# Arabidopsis seedling proteasomes purified through tagged core subunit PAG1 with ATP, against an untagged control

PAG1 is an alpha-ring subunit of the proteasome core protease (CP), the barrel that holds the proteolytic sites. Proteasomes were affinity-purified from whole seedlings through tagged PAG1 and compared with the same procedure on untagged Col-0 seedlings. ATP was included during purification to keep the regulatory particle (RP) attached to the CP as the intact 26S proteasome.

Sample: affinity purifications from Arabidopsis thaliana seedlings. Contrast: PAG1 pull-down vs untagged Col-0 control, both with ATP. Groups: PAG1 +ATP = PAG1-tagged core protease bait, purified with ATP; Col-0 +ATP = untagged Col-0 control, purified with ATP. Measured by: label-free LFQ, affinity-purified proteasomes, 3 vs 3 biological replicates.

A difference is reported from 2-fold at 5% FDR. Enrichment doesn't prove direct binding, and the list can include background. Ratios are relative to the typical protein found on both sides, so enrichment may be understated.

Of 421 proteins tested, 61 were enriched.

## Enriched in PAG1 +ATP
PBD1, Proteasome subunit beta type-2-A  420×, 3/3 agree
PAA2, Proteasome subunit alpha type-6-B  350×, 3/3 agree
PAG1, Proteasome subunit alpha type-3  280×, 3/3 agree
RPN2B, 26S proteasome non-ATPase regulatory subunit 1 homolog B  250×, 3/3 agree
PBD2, Proteasome subunit beta type-2-B  170×, 3/3 agree
PBB1, Proteasome subunit beta type-7-A  170×, 3/3 agree
PBA1, Proteasome subunit beta type-6  150×, 3/3 agree
RPN2A, 26S proteasome non-ATPase regulatory subunit 1 homolog A  140×, 3/3 agree
PAA1, Proteasome subunit alpha type-6-A  140×, 3/3 agree
RPN9A, 26S proteasome non-ATPase regulatory subunit 13 homolog A  130×, 3/3 agree
PAB1, Proteasome subunit alpha type-2-A  120×, 3/3 agree
PBE1, Proteasome subunit beta type-5-A  120×, 3/3 agree
PBF1, Proteasome subunit beta type-1  110×, 3/3 agree
RPN8A, 26S proteasome non-ATPase regulatory subunit 7 homolog A  86×, 3/3 agree
PAB2, Proteasome subunit alpha type-2-B  84×, 3/3 agree
RPN10, 26S proteasome non-ATPase regulatory subunit 4 homolog  80×, 3/3 agree
PAC1, Proteasome subunit alpha type-4-A  77×, 3/3 agree
RPN6, 26S proteasome non-ATPase regulatory subunit 11 homolog  76×, 3/3 agree
RPN11, 26S proteasome non-ATPase regulatory subunit 14 homolog  72×, 3/3 agree
PBG1, Proteasome subunit beta type-4  69×, 3/3 agree
RPT3, 26S proteasome regulatory subunit 6B homolog  69×, 3/3 agree
RPN1A, 26S proteasome non-ATPase regulatory subunit 2 homolog A  66×, 3/3 agree
RPT6A, 26S proteasome regulatory subunit 8 homolog A  65×, 3/3 agree
RPN7, 26S proteasome non-ATPase regulatory subunit 6 homolog  65×, 3/3 agree
RPT1A, 26S proteasome regulatory subunit 7 homolog A  63×, 3/3 agree
RPN3A, 26S proteasome non-ATPase regulatory subunit 3 homolog A  60×, 3/3 agree
RPN5A, 26S proteasome non-ATPase regulatory subunit 12 homolog A  45×, 3/3 agree
RPT5A, 26S proteasome regulatory subunit 6A homolog A  35×, 3/3 agree
RPN12A, 26S proteasome non-ATPase regulatory subunit 8 homolog A  29×, 3/3 agree
RPT4A, 26S proteasome regulatory subunit 10B homolog A  17×, 3/3 agree
RPT5B, 26S proteasome regulatory subunit 6A homolog B  16×, 3/3 agree
PAD1, Proteasome subunit alpha type-7-A  15×, 3/3 agree
PAE2, Proteasome subunit alpha type-5-B  12×, 3/3 agree
PAF2, Proteasome subunit alpha type-1-B  7.5×, 3/3 agree
PAE1, Proteasome subunit alpha type-5-A  5.1×, 3/3 agree
RPN1B, 26S proteasome non-ATPase regulatory subunit 2 homolog B  5×, 3/3 agree
FQR1/At4g27270, NAD(P)H dehydrogenase (quinone) FQR1  4.8×, 3/3 agree
RPT2B, 26S proteasome regulatory subunit 4 homolog B  3.5×, 3/3 agree

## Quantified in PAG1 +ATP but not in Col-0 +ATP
At3g25545, unknown protein  3/3 replicates
At3g18940, clast3-related  3/3 replicates
RPN3B, 26S proteasome non-ATPase regulatory subunit 3 homolog B  3/3 replicates
RPT6B, 26S proteasome regulatory subunit 8 homolog B  3/3 replicates
PAD2, Proteasome subunit alpha type-7-B  3/3 replicates
At2g26780, ARM repeat superfamily protein  3/3 replicates
PBE2, Proteasome subunit beta type-5-B  3/3 replicates
PA200, Proteasome activator subunit 4  3/3 replicates
RPN9B, 26S proteasome non-ATPase regulatory subunit 13 homolog B  3/3 replicates
At1g48170, unknown protein  3/3 replicates
RPN8B, 26S proteasome non-ATPase regulatory subunit 7 homolog B  3/3 replicates
AT5G38660, Proteasome maturation factor UMP1  3/3 replicates
At1g67250, Proteasome maturation factor UMP1  3/3 replicates
At5g14710, (thale cress) hypothetical protein  3/3 replicates
ABCG3, ABC transporter G family member 3  3/3 replicates
SCL9, Scarecrow-like protein 9  3/3 replicates
At5g66420, AT5g66420/K1F13_7  3/3 replicates
At4g23680, Polyketide cyclase/dehydrase and lipid transport superfamily protein  3/3 replicates
DSK2B/DSK2A, Ubiquitin domain-containing protein DSK2b  3/3 replicates
GAPCP1/GAPCP2, Glyceraldehyde-3-phosphate dehydrogenase GAPCP1, chloroplastic  3/3 replicates
AT4G17100.1  3/3 replicates
At1g78860/At1g78850, EP1-like glycoprotein 4  3/3 replicates
METK3, S-adenosylmethionine synthase 3  3/3 replicates

Core and regulatory particle subunits are enriched to similar extents, which fits the retention of intact 26S particles in the presence of ATP. Several other factors were detected only with the bait: two UMP1-type maturation factors, the PA200 activator, and DSK2, a shuttle factor that delivers ubiquitylated substrates to the proteasome.